== Arabidopsis thaliana 1-aminocyclopropane-1-carboxylate oxidase homolog 1 (At1g06620) ==

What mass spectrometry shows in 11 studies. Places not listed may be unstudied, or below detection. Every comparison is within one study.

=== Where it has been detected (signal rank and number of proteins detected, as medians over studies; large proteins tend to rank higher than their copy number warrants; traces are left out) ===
- root	rank 2500 of 6600 (5 studies, 1300 to 3200)
- seedling	rank 3000 of 5500 (2 studies, 2900 to 3100)
- whole plant	rank 5600 of 8400 (2 studies, 4300 to 6900)

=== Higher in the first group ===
- leaves of mature rosette of Arabidopsis thaliana | ciaf1-1 mutant vs wild type Col-0 | 1.6-fold (n=2)
- seedlings of Arabidopsis thaliana bes1-D mutant | 150 mM NaCl for 2 days vs untreated, in bes1-D | 3.4-fold (n=3)
- 8-day-old dark-grown seedlings of Arabidopsis thaliana | lon1-1 mutant vs wild type Col-0 | 1.8-fold (n=3)
- Arabidopsis thaliana Col-0 plants | nitrogen starvation vs control with nitrogen | 5.9-fold (n=4)
- Arabidopsis thaliana plants | carbon starvation vs control with carbon, in atg5 knockout | 2.1-fold (n=4)
- Arabidopsis thaliana plants | nitrogen starvation vs control with nitrogen, in atg5 knockout | 2.6-fold (n=4)
- Arabidopsis thaliana plants | nitrogen starvation vs control with nitrogen, in atg7 knockout | 2.5-fold (n=4)
- Arabidopsis thaliana plants | nitrogen starvation vs control with nitrogen, in atg8 nine-gene mutant | 3.7-fold (n=4)

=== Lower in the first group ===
- Arabidopsis thaliana plants | carbon starvation vs control with carbon, in atg8 nine-gene mutant | 1.6-fold (n=4)